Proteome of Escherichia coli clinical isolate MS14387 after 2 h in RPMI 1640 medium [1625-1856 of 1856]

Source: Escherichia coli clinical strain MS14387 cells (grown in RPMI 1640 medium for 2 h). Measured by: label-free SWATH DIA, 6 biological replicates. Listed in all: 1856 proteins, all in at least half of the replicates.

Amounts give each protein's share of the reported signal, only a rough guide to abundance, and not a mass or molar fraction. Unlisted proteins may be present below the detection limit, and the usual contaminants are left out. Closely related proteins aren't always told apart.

gene,name,share (ppm)
cecR,HTH-type transcriptional dual regulator CecR,14
waaA,3-deoxy-D-manno-octulosonic acid transferase,13
deoR,Deoxyribose operon repressor,13
waaP,Lipopolysaccharide core heptose(I) kinase WaaP,13
djlA,Co-chaperone protein DjlA,13
nudC,NAD-capped RNA hydrolase NudC,13
rseA,Anti-sigma-E factor RseA,13
ygfM,Uncharacterized protein YgfM,13
hlyE,"Hemolysin E, chromosomal",13
nudF,ADP-ribose pyrophosphatase,13
cusF,Cation efflux system protein CusF,13
csiE,Stationary phase-inducible protein CsiE,13
hycG,Formate hydrogenlyase subunit 7,13
rseP,Regulator of sigma-E protease RseP,13
apaH,Bis(5'-nucleosyl)-tetraphosphatase [symmetrical],13
mdtA,Multidrug resistance protein MdtA,13
zapE,Cell division protein ZapE,13
lolE,Lipoprotein-releasing system transmembrane protein LolE,13
hexR,HTH-type transcriptional regulator HexR,13
dppD,Dipeptide transport ATP-binding protein DppD,13
dgcQ,Probable diguanylate cyclase DgcQ,13
idi,Isopentenyl-diphosphate Delta-isomerase,13
ccp,Cytochrome c peroxidase Ccp,13
fdhF,Formate dehydrogenase H,13
ubiU,Ubiquinone biosynthesis protein UbiU,13
recC,RecBCD enzyme subunit RecC,13
nfrA,Bacteriophage adsorption protein A,12
edd,Phosphogluconate dehydratase,12
zntB,Zinc transport protein ZntB,12
frmB,S-formylglutathione hydrolase FrmB,12
dtd,D-aminoacyl-tRNA deacylase,12
rstA,Transcriptional regulatory protein RstA,12
argE,Acetylornithine deacetylase,12
ybhR,Probable multidrug ABC transporter permease YbhR,12
dcm,DNA-cytosine methyltransferase,12
mltC,Membrane-bound lytic murein transglycosylase C,12
mrdA,"Peptidoglycan D,D-transpeptidase MrdA",12
hiuH,5-hydroxyisourate hydrolase,12
metC,Cystathionine beta-lyase MetC,12
leuB,3-isopropylmalate dehydrogenase,12
gsiA,Glutathione import ATP-binding protein GsiA,12
hfq,RNA-binding protein Hfq,12
glsA2,Glutaminase 2,12
metAS,Homoserine O-succinyltransferase,12
asnC,Regulatory protein AsnC,12
yfiH,Purine nucleoside phosphorylase YfiH,12
yfcS,Probable fimbrial chaperone YfcS,12
lhr,Lhr helicase/uracil glycosylase,12
eutB,Ethanolamine ammonia-lyase large subunit,12
recR,Recombination protein RecR,12
ybhA,Pyridoxal phosphate phosphatase YbhA,12
uacR,Putative uric acid sigma-54-dependent transcriptional regulator UacR,11
fepA,Ferrienterobactin receptor,11
pxpA,5-oxoprolinase subunit A,11
gcvA,Glycine cleavage system transcriptional activator,11
kefC,Glutathione-regulated potassium-efflux system protein KefC,11
lolC,Lipoprotein-releasing system transmembrane protein LolC,11
yafE,Uncharacterized protein YafE,11
sfsA,Sugar fermentation stimulation protein A,11
mltG,Endolytic murein transglycosylase,11
evgS,Sensor protein EvgS,11
yjiN,Uncharacterized protein YjiN,11
dgt,Deoxyguanosinetriphosphate triphosphohydrolase,11
norV,Anaerobic nitric oxide reductase flavorubredoxin,11
dmsD,Tat proofreading chaperone DmsD,11
nikR,Nickel-responsive regulator,11
casC,CRISPR system Cascade subunit CasC,11
truA,tRNA pseudouridine synthase A,11
yejA,Uncharacterized protein YejA,11
ynjH,Uncharacterized protein YnjH,11
treF,Cytoplasmic trehalase,11
ulaD,3-keto-L-gulonate-6-phosphate decarboxylase UlaD,11
cdh,CDP-diacylglycerol pyrophosphatase,11
lpxT,Lipid A 1-diphosphate synthase,11
sad,Succinate semialdehyde dehydrogenase [NAD(P)+] Sad,11
yqeA,Carbamate kinase-like protein YqeA,11
yqjI,Transcriptional regulator YqjI,11
allB,Allantoinase,11
yejF,Uncharacterized ABC transporter ATP-binding protein YejF,11
lasT,Uncharacterized tRNA/rRNA methyltransferase LasT,11
folK,2-amino-4-hydroxy-6-hydroxymethyldihydropteridine pyrophosphokinase,11
yodC,Uncharacterized protein YodC,11
uspC,Universal stress protein C,11
mltA,Membrane-bound lytic murein transglycosylase A,11
pspF,Psp operon transcriptional activator,10
acpH,Acyl carrier protein phosphodiesterase,10
sdaC,Serine transporter SdaC,10
panE,2-dehydropantoate 2-reductase,10
yegR,Uncharacterized protein YegR,10
lpxK,Tetraacyldisaccharide 4'-kinase,10
avtA,Valine--pyruvate aminotransferase,10
htrL,Protein HtrL,10
dsbD,Thiol:disulfide interchange protein DsbD,10
ycjG,L-Ala-D/L-Glu epimerase,10
ygaC,Uncharacterized protein YgaC,9.9
araB,Ribulokinase,9.9
mcbR,HTH-type transcriptional regulator McbR,9.7
yieP,Uncharacterized HTH-type transcriptional regulator YieP,9.7
pgrR,HTH-type transcriptional regulator PgrR,9.7
ycjX,Ras-like GTPase YcjX,9.6
yqgF,Putative pre-16S rRNA nuclease,9.5
holB,DNA polymerase III subunit delta',9.4
wecF,TDP-N-acetylfucosamine:lipid II N-acetylfucosaminyltransferase,9.4
sapD,Putrescine export system ATP-binding protein SapD,9.4
cysZ,Sulfate transporter CysZ,9.3
ybiU,Uncharacterized protein YbiU,9.2
cusC,Cation efflux system protein CusC,9.1
hflD,High frequency lysogenization protein HflD,9.1
yjiM,Putative dehydratase subunit YjiM,9.1
trmL,tRNA (cytidine(34)-2'-O)-methyltransferase,9.1
fadM,Long-chain acyl-CoA thioesterase FadM,9.1
yjjA,Uncharacterized protein YjjA,9
argB,Acetylglutamate kinase,9
mlaE,Intermembrane phospholipid transport system permease protein MlaE,9
basS,Sensor protein BasS,9
ybdG,Mechanosensing system component YbdG,9
flgM,Negative regulator of flagellin synthesis,8.9
mreC,Cell shape-determining protein MreC,8.9
nrfC,Protein NrfC,8.8
hemA,Glutamyl-tRNA reductase,8.8
guaD,Guanine deaminase,8.7
lysA,Diaminopimelate decarboxylase,8.7
dnaE,DNA polymerase III subunit alpha,8.7
yejL,UPF0352 protein YejL,8.7
ydjF,Uncharacterized HTH-type transcriptional regulator YdjF,8.7
phoQ,Sensor protein PhoQ,8.7
yeiR,Zinc chaperone YeiR,8.7
radD,Putative DNA repair helicase RadD,8.7
ydfK,Cold shock protein YdfK,8.7
modF,ABC transporter ATP-binding protein ModF,8.7
hisI,Histidine biosynthesis bifunctional protein HisIE,8.6
recG,ATP-dependent DNA helicase RecG,8.5
recJ,Single-stranded-DNA-specific exonuclease RecJ,8.5
mscM,Miniconductance mechanosensitive channel MscM,8.5
modC,Molybdenum import ATP-binding protein ModC,8.5
hycA,Formate hydrogenlyase regulatory protein HycA,8.5
atoC,Regulatory protein AtoC,8.4
yqjH,NADPH-dependent ferric-chelate reductase,8.4
lacI,Lactose operon repressor,8.4
yeiQ,Uncharacterized oxidoreductase YeiQ,8.4
yhaM,UPF0597 protein YhaM,8.3
cheB,Protein-glutamate methylesterase/protein-glutamine glutaminase,8.1
ugpC,sn-glycerol-3-phosphate import ATP-binding protein UgpC,8.1
ygaP,Thiosulfate sulfurtransferase YgaP,8
nhaR,Transcriptional activator protein NhaR,8
narY,Respiratory nitrate reductase 2 beta chain,7.9
cheZ,Protein phosphatase CheZ,7.9
rsmF,Ribosomal RNA small subunit methyltransferase F,7.8
ade,Adenine deaminase,7.7
chbG,Chitooligosaccharide deacetylase ChbG,7.7
astA,Arginine N-succinyltransferase,7.7
yaiW,Uncharacterized protein YaiW,7.6
hycF,Formate hydrogenlyase subunit 6,7.3
hemF,Oxygen-dependent coproporphyrinogen-III oxidase,7.2
yggT,Uncharacterized protein YggT,7.1
entB,Enterobactin synthase component B,7.1
wecG,UDP-N-acetyl-D-mannosaminuronic acid transferase,7.1
pdeB,Probable cyclic di-GMP phosphodiesterase PdeB,7
yfeW,Putative D-alanyl-D-alanine carboxypeptidase,7
malS,Periplasmic alpha-amylase,6.9
rluA,Dual-specificity RNA pseudouridine synthase RluA,6.7
yoaA,ATP-dependent DNA helicase YoaA,6.7
yiiQ,Uncharacterized protein YiiQ,6.7
rcsC,Sensor histidine kinase RcsC,6.7
agaV,N-acetylgalactosamine-specific phosphotransferase enzyme IIB component 2,6.7
rnd,Ribonuclease D,6.7
fliF,Flagellar M-ring protein,6.7
mgtA,"Magnesium-transporting ATPase, P-type 1",6.5
rssB,Regulator of RpoS,6.5
waaY,Lipopolysaccharide core heptose(II) kinase WaaY,6.5
mnmC,tRNA 5-methylaminomethyl-2-thiouridine biosynthesis bifunctional protein MnmC,6.5
smrB,Ribosome rescue factor SmrB,6.4
ptsA,Multiphosphoryl transfer protein 2,6.4
lacZ,Beta-galactosidase,6.4
yjbB,Putative inorganic phosphate export protein YjbB,6.3
yfaZ,Outer membrane protein YfaZ,6.2
cyaA,Adenylate cyclase,6.2
yobA,Protein YobA,6.1
sbcD,Nuclease SbcCD subunit D,6.1
glaH,Glutarate 2-hydroxylase,6
coaA,Pantothenate kinase,6
ycgB,Uncharacterized protein YcgB,5.9
rsxC,Ion-translocating oxidoreductase complex subunit C,5.8
mobA,Molybdenum cofactor guanylyltransferase,5.8
trmO,tRNA (adenine(37)-N6)-methyltransferase,5.7
tsr,Methyl-accepting chemotaxis protein I,5.6
pncB,Nicotinate phosphoribosyltransferase,5.6
yqhA,UPF0114 protein YqhA,5.5
syd,Protein Syd,5.5
yfiB,Putative lipoprotein YfiB,5.5
bssR,Biofilm regulator BssR,5.5
mobB,Molybdopterin-guanine dinucleotide biosynthesis adapter protein,5.4
yqeB,Uncharacterized protein YqeB,5.4
ygeX,Diaminopropionate ammonia-lyase,5.3
yigA,Uncharacterized protein YigA,5.1
yjcE,Uncharacterized Na(+)/H(+) exchanger YjcE,5
proV,Glycine betaine/proline betaine transport system ATP-binding protein ProV,4.8
argI,Ornithine carbamoyltransferase subunit I,4.8
potF,Putrescine-binding periplasmic protein PotF,4.8
rlmF,Ribosomal RNA large subunit methyltransferase F,4.8
metF,"5,10-methylenetetrahydrofolate reductase",4.7
sgcX,Putative aminopeptidase SgcX,4.7
yegH,UPF0053 protein YegH,4.7
ddpA,"Probable D,D-dipeptide-binding periplasmic protein DdpA",4.7
nudK,GDP-mannose pyrophosphatase,4.6
uxuR,Uxu operon transcriptional regulator,4.6
tusC,Protein TusC,4.5
rbsA,Ribose import ATP-binding protein RbsA,4.5
rluF,Dual-specificity RNA pseudouridine synthase RluF,4.4
yjaB,Peptidyl-lysine N-acetyltransferase YjaB,4.4
rbsD,D-ribose pyranase,4.2
selO,Protein nucleotidyltransferase SelO,4.1
ydjG,NADH-specific methylglyoxal reductase,4.1
dusB,tRNA-dihydrouridine synthase B,4.1
ytfR,Galactofuranose transporter ATP-binding protein YtfR,3.9
flgH,Flagellar L-ring protein,3.9
mscL,Large-conductance mechanosensitive channel,3.7
fucA,L-fuculose phosphate aldolase,3.6
tatC,Sec-independent protein translocase protein TatC,3.6
astB,N-succinylarginine dihydrolase,3.6
ulaG,Probable L-ascorbate-6-phosphate lactonase UlaG,3.6
fimA,"Type-1 fimbrial protein, A chain",3.5
tdcG,L-serine dehydratase TdcG,3.3
sgcQ,Putative sgc region protein SgcQ,3.3
pldA,Phospholipase A1,3.2
ydiV,Putative anti-FlhC(2)FlhD(4) factor YdiV,3.1
ydcJ,2-oxoadipate dioxygenase/decarboxylase,2.9
pflD,Probable dehydratase PflD,2.9
ompF,Outer membrane porin F,2.2
flgE,Flagellar hook protein FlgE,2.2
eptA,Phosphoethanolamine transferase EptA,2
uidR,HTH-type transcriptional regulator UidR,1.9